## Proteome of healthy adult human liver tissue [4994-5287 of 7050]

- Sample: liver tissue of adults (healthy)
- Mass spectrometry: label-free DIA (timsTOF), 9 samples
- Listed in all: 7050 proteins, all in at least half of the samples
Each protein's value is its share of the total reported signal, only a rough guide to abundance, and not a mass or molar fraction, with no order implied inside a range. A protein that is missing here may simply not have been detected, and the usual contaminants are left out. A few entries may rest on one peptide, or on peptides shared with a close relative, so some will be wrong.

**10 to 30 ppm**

| Gene name | Accession | Protein name |
| --- | --- | --- |
| AAAS | Q9NRG9 | Aladin |
| ABCD1 | P33897 | ATP-binding cassette sub-family D member 1 |
| ABI2 | Q9NYB9 | Abl interactor 2 |
| ACBD6 | Q9BR61 | Acyl-CoA-binding domain-containing protein 6 |
| ADA2 | Q9NZK5 | Adenosine deaminase 2 |
| ADO | Q96SZ5 | 2-aminoethanethiol dioxygenase |
| ANAPC4 | Q9UJX5 | Anaphase-promoting complex subunit 4 |
| ANGPTL4 | Q9BY76 | Angiopoietin-related protein 4 |
| ANKZF1 | Q9H8Y5 | tRNA endonuclease ANKZF1 |
| AP1G2 | O75843 | AP-1 complex subunit gamma-like 2 |
| AP4S1 | Q9Y587 | AP-4 complex subunit sigma-1 |
| APBB2 | Q92870 | Amyloid beta precursor protein binding family B member 2 |
| AQP1 | P29972 | Aquaporin-1 |
| ARAF | P10398 | Serine/threonine-protein kinase A-Raf |
| ARFIP2 | P53365 | Arfaptin-2 |
| ARHGAP18 | Q8N392 | Rho GTPase-activating protein 18 |
| ARHGAP25 | P42331 | Rho GTPase-activating protein 25 |
| ARHGEF16 | Q5VV41 | Rho guanine nucleotide exchange factor 16 |
| ARHGEF17 | Q96PE2 | Rho guanine nucleotide exchange factor 17 |
| ARIH2 | O95376 | E3 ubiquitin-protein ligase ARIH2 |
| ASCC3 | Q8N3C0 | Activating signal cointegrator 1 complex subunit 3 |
| ASH2L | Q9UBL3 | Set1/Ash2 histone methyltransferase complex subunit ASH2 |
| ATP6AP1 | Q15904 | V-type proton ATPase subunit S1 |
| ATP7B | P35670 | Copper-transporting ATPase 2 |
| ATPAF1 | Q5TC12 | ATP synthase mitochondrial F1 complex assembly factor 1 |
| B3GLCT | Q6Y288 | Beta-1,3-glucosyltransferase |
| BAZ1B | Q9UIG0 | Tyrosine-protein kinase BAZ1B |
| BLTP3B | A0JNW5 | Bridge-like lipid transfer protein family member 3B |
| BRD2 | P25440 | Bromodomain-containing protein 2 |
| BYSL | Q13895 | Bystin |
| C11orf52 | Q96A22 | Uncharacterized protein C11orf52 |
| C1orf198 | Q9H425 | Uncharacterized protein C1orf198 |
| C1orf226 | A1L170 | Uncharacterized protein C1orf226 |
| C2CD5 | Q86YS7 | C2 domain-containing protein 5 |
| C3orf38 | Q5JPI3 | Uncharacterized protein C3orf38 |
| CAB39L | Q9H9S4 | Calcium-binding protein 39-like |
| CAMK1D | Q8IU85 | Calcium/calmodulin-dependent protein kinase type 1D |
| CASKIN2 | Q8WXE0 | Caskin-2 |
| CBLL1 | Q75N03 | E3 ubiquitin-protein ligase Hakai |
| CCDC117 | Q8IWD4 | Coiled-coil domain-containing protein 117 |
| CCZ1B/CCZ1 | P86790 | Vacuolar fusion protein CCZ1 homolog B |
| CD248 | Q9HCU0 | Endosialin |
| CD53 | P19397 | Leukocyte surface antigen CD53 |
| CDH13 | P55290 | Cadherin-13 |
| CDK18 | Q07002 | Cyclin-dependent kinase 18 |
| CDKAL1 | Q5VV42 | Threonylcarbamoyladenosine tRNA methylthiotransferase |
| CDKN1B | P46527 | Cyclin-dependent kinase inhibitor 1B |
| CFAP20 | Q9Y6A4 | Cilia- and flagella-associated protein 20 |
| CFD | P00746 | Complement factor D |
| CHAC2 | Q8WUX2 | Glutathione-specific gamma-glutamylcyclotransferase 2 |
| CHCHD7 | Q9BUK0 | Coiled-coil-helix-coiled-coil-helix domain-containing protein 7 |
| CHM | P24386 | Rab proteins geranylgeranyltransferase component A 1 |
| CLASP1 | Q7Z460 | CLIP-associating protein 1 |
| CNOT11 | Q9UKZ1 | CCR4-NOT transcription complex subunit 11 |
| CNTFR | P26992 | Ciliary neurotrophic factor receptor subunit alpha |
| COMMD7 | Q86VX2 | COMM domain-containing protein 7 |
| COPG2 | Q9UBF2 | Coatomer subunit gamma-2 |
| COQ8B | Q96D53 | Atypical kinase COQ8B, mitochondrial |
| COX11 | Q9Y6N1 | Cytochrome c oxidase assembly protein COX11, mitochondrial |
| CPNE6 | O95741 | Copine-6 |
| CRNKL1 | Q9BZJ0 | Crooked neck-like protein 1 |
| CYP4A22 | Q5TCH4 | Cytochrome P450 4A22 |
| DCUN1D4/DCUN1D5 | Q92564 | DCN1-like protein 4 |
| DENND4C | Q5VZ89 | DENN domain-containing protein 4C |
| DGAT2 | Q96PD7 | Diacylglycerol O-acyltransferase 2 |
| DLGAP4 | Q9Y2H0 | Disks large-associated protein 4 |
| DMAC2 | Q9NW81 | Distal membrane-arm assembly complex protein 2 |
| DOCK11 | Q5JSL3 | Dedicator of cytokinesis protein 11 |
| DOCK8 | Q8NF50 | Dedicator of cytokinesis protein 8 |
| DOHH | Q9BU89 | Deoxyhypusine hydroxylase |
| DPAGT1 | Q9H3H5 | UDP-N-acetylglucosamine--dolichyl-phosphate N-acetylglucosaminephosphotransferase |
| DTNB | O60941 | Dystrobrevin beta |
| DYRK1A | Q13627 | Dual specificity tyrosine-phosphorylation-regulated kinase 1A |
| EDC3 | Q96F86 | Enhancer of mRNA-decapping protein 3 |
| EIF1AD | Q8N9N8 | Probable RNA-binding protein EIF1AD |
| ELANE | P08246 | Neutrophil elastase |
| ELP4 | A0A1W2PNY5 | Elongator complex protein 4 |
| ELP6 | Q0PNE2 | Elongator complex protein 6 |
| EPM2AIP1 | Q7L775 | EPM2A-interacting protein 1 |
| ERAL1 | O75616 | GTPase Era, mitochondrial |
| ERCC2 | P18074 | General transcription and DNA repair factor IIH helicase subunit XPD |
| ERICH5 | Q6P6B1 | Glutamate-rich protein 5 |
| EXOC3L2 | Q2M3D2 | Exocyst complex component 3-like protein 2 |
| EYA3 | Q99504 | Protein phosphatase EYA3 |
| F8A1 | P23610 | 40-kDa huntingtin-associated protein |
| FAM210B | Q96KR6 | Protein FAM210B, mitochondrial |
| FMR1 | Q06787 | Fragile X messenger ribonucleoprotein 1 |
| FOCAD | Q5VW36 | Focadhesin |
| FRMD8 | Q9BZ67 | FERM domain-containing protein 8 |
| FUNDC1 | Q8IVP5 | FUN14 domain-containing protein 1 |
| GALNT1 | Q10472 | Polypeptide N-acetylgalactosaminyltransferase 1 |
| GBA1 | P04062 | Lysosomal acid glucosylceramidase |
| GIMAP1 | Q8WWP7 | GTPase IMAP family member 1 |
| GOLM2 | Q6P4E1 | Protein GOLM2 |
| GP1BA | P07359 | Platelet glycoprotein Ib alpha chain |
| GPC6 | Q9Y625 | Glypican-6 |
| GPR107 | Q5VW38 | Protein GPR107 |
| GSDME | O60443 | Gasdermin-E |
| GTF3C1 | Q12789 | General transcription factor 3C polypeptide 1 |
| GTF3C4 | Q9UKN8 | General transcription factor 3C polypeptide 4 |
| HEATR3 | Q7Z4Q2 | HEAT repeat-containing protein 3 |
| HIRA | P54198 | Protein HIRA |
| HLA-DPB1 | P04440 | HLA class II histocompatibility antigen, DP beta 1 chain |
| HOOK1 | Q9UJC3 | Protein Hook homolog 1 |
| HOOK2 | Q96ED9 | Protein Hook homolog 2 |
| HRC | P23327 | Sarcoplasmic reticulum histidine-rich calcium-binding protein |
| HSD17B14 | Q9BPX1 | L-fucose dehydrogenase |
| ICMT | O60725 | Protein-S-isoprenylcysteine O-methyltransferase |
| IGHV1-69 | P01742 | Immunoglobulin heavy variable 1-69 |
| IGHV6-1 | A0A0B4J1U7 | Immunoglobulin heavy variable 6-1 |
| IGLV4-69 | A0A075B6H9 | Immunoglobulin lambda variable 4-69 |
| IGSF9 | Q9P2J2 | Protein turtle homolog A |
| IKBKG | A0A087WUW6 | NF-kappa-B essential modulator |
| IMP3 | Q9NV31 | U3 small nucleolar ribonucleoprotein protein IMP3 |
| INTS3 | Q68E01 | Integrator complex subunit 3 |
| IRF3 | Q14653 | Interferon regulatory factor 3 |
| ISCU | Q9H1K1 | Iron-sulfur cluster assembly enzyme ISCU |
| ISLR | O14498 | Immunoglobulin superfamily containing leucine-rich repeat protein |
| ITM2B | Q9Y287 | Integral membrane protein 2B |
| KANK3 | Q6NY19 | KN motif and ankyrin repeat domain-containing protein 3 |
| KANK4 | Q5T7N3 | KN motif and ankyrin repeat domain-containing protein 4 |
| KBTBD11 | O94819 | Kelch repeat and BTB domain-containing protein 11 |
| KDELR1 | P24390 | ER lumen protein-retaining receptor 1 |
| KLF13 | Q9Y2Y9 | Krueppel-like factor 13 |
| KLHDC2 | Q9Y2U9 | Kelch domain-containing protein 2 |
| KLHDC7A | Q5VTJ3 | Kelch domain-containing protein 7A |
| KYAT1 | Q16773 | Kynurenine--oxoglutarate transaminase 1 |
| L1CAM | P32004 | Neural cell adhesion molecule L1 |
| LAMA5 | O15230 | Laminin subunit alpha-5 |
| LARS2 | Q15031 | Leucine--tRNA ligase, mitochondrial |
| LDLR | P01130 | Low-density lipoprotein receptor |
| LENG1 | Q96BZ8 | Leukocyte receptor cluster member 1 |
| LRCH4 | O75427 | Leucine-rich repeat and calponin homology domain-containing protein 4 |
| LTN1 | O94822 | E3 ubiquitin-protein ligase listerin |
| LUZP1 | Q86V48 | Leucine zipper protein 1 |
| MAGI1 | Q96QZ7 | Membrane-associated guanylate kinase, WW and PDZ domain-containing protein 1 |
| MAP1B | P46821 | Microtubule-associated protein 1B |
| MAP2 | P11137 | Microtubule-associated protein 2 |
| MCM5 | P33992 | DNA replication licensing factor MCM5 |
| MDN1 | Q9NU22 | Midasin |
| MELTF | P08582 | Melanotransferrin |
| MFSD3 | Q96ES6 | Major facilitator superfamily domain-containing protein 3 |
| MGAT4B | Q9UQ53 | Alpha-1,3-mannosyl-glycoprotein 4-beta-N-acetylglucosaminyltransferase B |
| MIS12 | Q9H081 | Protein MIS12 homolog |
| MKRN2 | Q9H000 | E3 ubiquitin-protein ligase makorin-2 |
| MMRN1 | Q13201 | Multimerin-1 |
| MPZ | P25189 | Myelin protein P0 |
| MRPL17 | Q9NRX2 | Large ribosomal subunit protein bL17m |
| MRPS14 | O60783 | Small ribosomal subunit protein uS14m |
| MT-CO3 | P00414 | Cytochrome c oxidase subunit 3 |
| MTA2 | O94776 | Metastasis-associated protein MTA2 |
| MTMR12 | Q9C0I1 | Myotubularin-related protein 12 |
| MTUS1 | Q9ULD2 | Microtubule-associated tumor suppressor 1 |
| MYD88 | Q99836 | Myeloid differentiation primary response protein MyD88 |
| MYL3 | P08590 | Myosin light chain 3 |
| MYO3B | Q8WXR4 | Myosin-IIIb |
| MYO5B | Q9ULV0 | Unconventional myosin-Vb |
| NACC1 | Q96RE7 | Nucleus accumbens-associated protein 1 |
| NBN | O60934 | Nibrin |
| NDUFAF3 | Q9BU61 | NADH dehydrogenase [ubiquinone] 1 alpha subcomplex assembly factor 3 |
| NEFL | P07196 | Neurofilament light polypeptide |
| NELFB | Q8WX92 | Negative elongation factor B |
| NFATC2 | Q13469 | Nuclear factor of activated T-cells, cytoplasmic 2 |
| NMD3 | C9JA08 | 60S ribosomal export protein NMD3 |
| NMNAT3 | Q96T66 | Nicotinamide/nicotinic acid mononucleotide adenylyltransferase 3 |
| NMT2 | O60551 | Glycylpeptide N-tetradecanoyltransferase 2 |
| NOC2L | Q9Y3T9 | Nucleolar complex protein 2 homolog |
| NPC1 | O15118 | NPC intracellular cholesterol transporter 1 |
| NPM3 | O75607 | Nucleoplasmin-3 |
| NRBP1 | Q9UHY1 | Nuclear receptor-binding protein |
| NRP2 | O60462 | Neuropilin-2 |
| NT5DC3 | Q86UY8 | 5'-nucleotidase domain-containing protein 3 |
| NUP42 | O15504 | Nucleoporin NUP42 |
| OAS1 | P00973 | 2'-5'-oligoadenylate synthase 1 |
| OGFOD2 | Q6N063 | 2-oxoglutarate and iron-dependent oxygenase domain-containing protein 2 |
| PAK1IP1 | Q9NWT1 | p21-activated protein kinase-interacting protein 1 |
| PARP10 | Q53GL7 | Protein mono-ADP-ribosyltransferase PARP10 |
| PAXBP1 | Q9Y5B6 | PAX3- and PAX7-binding protein 1 |
| PCF11 | O94913 | Pre-mRNA cleavage complex 2 protein Pcf11 |
| PDP1 | Q9P0J1 | [Pyruvate dehydrogenase [acetyl-transferring]]-phosphatase 1, mitochondrial |
| PEX12 | O00623 | Peroxisome assembly protein 12 |
| PGLYRP2 | Q96PD5 | N-acetylmuramoyl-L-alanine amidase |
| PHF5A | Q7RTV0 | PHD finger-like domain-containing protein 5A |
| PHLDB2 | Q86SQ0 | Pleckstrin homology-like domain family B member 2 |
| PIK3C3 | Q8NEB9 | Phosphatidylinositol 3-kinase catalytic subunit type 3 |
| PIK3CA | P42336 | Phosphatidylinositol 4,5-bisphosphate 3-kinase catalytic subunit alpha isoform |
| PIK3CB | P42338 | Phosphatidylinositol 4,5-bisphosphate 3-kinase catalytic subunit beta isoform |
| PINX1 | Q96BK5 | PIN2/TERF1-interacting telomerase inhibitor 1 |
| PLAGL1 | Q9UM63 | Zinc finger protein PLAGL1 |
| PLBD2 | Q8NHP8 | Putative phospholipase B-like 2 |
| PNPLA7 | Q6ZV29 | Patatin-like phospholipase domain-containing protein 7 |
| PPCDC | Q96CD2 | Phosphopantothenoylcysteine decarboxylase |
| PPM1L | Q5SGD2 | Protein phosphatase 1L |
| PPP2R5E | Q16537 | Serine/threonine-protein phosphatase 2A 56 kDa regulatory subunit epsilon isoform |
| PPP4R3A | Q6IN85 | Serine/threonine-protein phosphatase 4 regulatory subunit 3A |
| PPP6R1 | Q9UPN7 | Serine/threonine-protein phosphatase 6 regulatory subunit 1 |
| PRKAR1B | P31321 | cAMP-dependent protein kinase type I-beta regulatory subunit |
| PROX1 | Q92786 | Prospero homeobox protein 1 |
| PTGDS | P41222 | Prostaglandin-H2 D-isomerase |
| PTPRA | P18433 | Receptor-type tyrosine-protein phosphatase alpha |
| PTPRG | P23470 | Receptor-type tyrosine-protein phosphatase gamma |
| PTPRK | Q15262 | Receptor-type tyrosine-protein phosphatase kappa |
| RAB11FIP5 | A0A1B0GTL5 | Rab11 family-interacting protein 5 |
| RAB29 | O14966 | Ras-related protein Rab-7L1 |
| RABEP2 | Q9H5N1 | Rab GTPase-binding effector protein 2 |
| RAC1 | P63000 | Ras-related C3 botulinum toxin substrate 1 |
| RAC2 | P15153 | Ras-related C3 botulinum toxin substrate 2 |
| RALGPS2 | Q86X27 | Ras-specific guanine nucleotide-releasing factor RalGPS2 |
| RAMAC | Q9BTL3 | RNA guanine-N7 methyltransferase activating subunit |
| RASA3 | Q14644 | Ras GTPase-activating protein 3 |
| RASAL2 | A0A8Q3SJF6 | RAS protein activator like 2 |
| RBM12B | Q8IXT5 | RNA-binding protein 12B |
| RBM7 | Q9Y580 | RNA-binding protein 7 |
| RETREG1 | Q9H6L5 | Reticulophagy regulator 1 |
| RETREG2 | Q8NC44 | Reticulophagy regulator 2 |
| RFT1 | Q96AA3 | Man(5)GlcNAc(2)-PP-dolichol translocation protein RFT1 |
| RIMOC1 | A6NDU8 | RAB7A-interacting MON1-CCZ1 complex subunit 1 |
| RNF14 | Q9UBS8 | E3 ubiquitin-protein ligase RNF14 |
| RPP38 | P78345 | Ribonuclease P protein subunit p38 |
| RTCA | O00442 | RNA 3'-terminal phosphate cyclase |
| SCAP | Q12770 | Sterol regulatory element-binding protein cleavage-activating protein |
| SCUBE2 | Q9NQ36 | Signal peptide, CUB and EGF-like domain-containing protein 2 |
| SDHAF4 | Q5VUM1 | Succinate dehydrogenase assembly factor 4, mitochondrial |
| SELENOH | Q8IZQ5 | Selenoprotein H |
| SERPINA11 | Q86U17 | Serpin A11 |
| SFT2D2 | O95562 | Vesicle transport protein SFT2B |
| SGCD | Q92629 | Delta-sarcoglycan |
| SIGLEC1 | Q9BZZ2 | Sialoadhesin |
| SIGLEC7 | Q9Y286 | Sialic acid-binding Ig-like lectin 7 |
| SIK2 | Q9H0K1 | Serine/threonine-protein kinase SIK2 |
| SLC12A9 | Q9BXP2 | Solute carrier family 12 member 9 |
| SLC19A3 | Q9BZV2 | Thiamine transporter 2 |
| SLC25A17 | O43808 | Peroxisomal membrane protein PMP34 |
| SLC2A3/SLC2A14 | P11169 | Solute carrier family 2, facilitated glucose transporter member 3 |
| SLC35E1 | Q96K37 | Solute carrier family 35 member E1 |
| SLC38A10 | Q9HBR0 | Solute carrier family 38 member 10 |
| SLC39A5 | Q6ZMH5 | Zinc transporter ZIP5 |
| SLC44A2 | Q8IWA5 | Choline transporter-like protein 2 |
| SLC47A1 | Q96FL8 | Multidrug and toxin extrusion protein 1 |
| SMARCD2 | Q92925 | SWI/SNF-related matrix-associated actin-dependent regulator of chromatin subfamily D member 2 |
| SMCR8 | Q8TEV9 | Guanine nucleotide exchange protein SMCR8 |
| SNAPIN | O95295 | SNARE-associated protein Snapin |
| SNX8 | Q9Y5X2 | Sorting nexin-8 |
| SOX5 | P35711 | Transcription factor SOX-5 |
| SPATA7 | Q9P0W8 | Spermatogenesis-associated protein 7 |
| SPON1 | Q9HCB6 | Spondin-1 |
| STAMBP | O95630 | STAM-binding protein |
| STING1 | Q86WV6 | Stimulator of interferon genes protein |
| STK3 | Q13188 | Serine/threonine-protein kinase 3 |
| SUGP2 | Q8IX01 | SURP and G-patch domain-containing protein 2 |
| SYNE3 | Q6ZMZ3 | Nesprin-3 |
| TAB3 | Q8N5C8 | TGF-beta-activated kinase 1 and MAP3K7-binding protein 3 |
| TAOK1 | Q7L7X3 | Serine/threonine-protein kinase TAO1 |
| TASOR | Q9UK61 | Protein TASOR |
| TAX1BP3 | O14907 | Tax1-binding protein 3 |
| TFB2M | Q9H5Q4 | Dimethyladenosine transferase 2, mitochondrial |
| THSD4 | Q6ZMP0 | Thrombospondin type-1 domain-containing protein 4 |
| TIMP2 | P16035 | Metalloproteinase inhibitor 2 |
| TMEM175 | Q9BSA9 | Endosomal/lysosomal proton channel TMEM175 |
| TMEM219 | Q86XT9 | Insulin-like growth factor-binding protein 3 receptor |
| TMEM30B | Q3MIR4 | Cell cycle control protein 50B |
| TMEM50B | P56557 | Transmembrane protein 50B |
| TMEM59 | Q9BXS4 | Transmembrane protein 59 |
| TMF1 | P82094 | TATA element modulatory factor |
| TMX3 | Q96JJ7 | Protein disulfide-isomerase TMX3 |
| TNFAIP8L1 | Q8WVP5 | Tumor necrosis factor alpha-induced protein 8-like protein 1 |
| TRIM22 | Q8IYM9 | E3 ubiquitin-protein ligase TRIM22 |
| TRIM47 | Q96LD4 | E3 ubiquitin-protein ligase TRIM47 |
| TRMT2A | Q8IZ69 | tRNA (uracil-5-)-methyltransferase homolog A |
| TRMT5 | Q32P41 | tRNA (guanine(37)-N(1))-methyltransferase |
| TSPAN33 | Q86UF1 | Tetraspanin-33 |
| TUBGCP3 | Q96CW5 | Gamma-tubulin complex component 3 |
| UBE2F | Q969M7 | NEDD8-conjugating enzyme UBE2F |
| UBE2Q1 | Q7Z7E8 | Ubiquitin-conjugating enzyme E2 Q1 |
| UBR5 | O95071 | E3 ubiquitin-protein ligase UBR5 |
| UBR7 | Q8N806 | Putative E3 ubiquitin-protein ligase UBR7 |
| UCK1 | Q9HA47 | Uridine-cytidine kinase 1 |
| UNC119B | A6NIH7 | Protein unc-119 homolog B |
| USF2 | Q15853 | Upstream stimulatory factor 2 |
| USP4 | Q13107 | Ubiquitin carboxyl-terminal hydrolase 4 |
| USP40 | A0A7I2YQ75 | Ubiquitin carboxyl-terminal hydrolase 40 |
| USP6NL | Q92738 | USP6 N-terminal-like protein |
| VPS51 | Q9UID3 | Vacuolar protein sorting-associated protein 51 homolog |
| WDR26 | A0A499FIZ0 | WD repeat-containing protein 26 |
| WDR48 | Q8TAF3 | WD repeat-containing protein 48 |
| WDR7 | Q9Y4E6 | WD repeat-containing protein 7 |
| WDR91 | A4D1P6 | WD repeat-containing protein 91 |
| XPO4 | Q9C0E2 | Exportin-4 |
| YIF1A | O95070 | Protein YIF1A |
| YIPF6 | Q96EC8 | Protein YIPF6 |
| YTHDC2 | Q9H6S0 | 3'-5' RNA helicase YTHDC2 |
| ZHX1 | Q9UKY1 | Zinc fingers and homeoboxes protein 1 |
| ZKSCAN1 | P17029 | Zinc finger protein with KRAB and SCAN domains 1 |
| ZNF787 | Q6DD87 | Zinc finger protein 787 |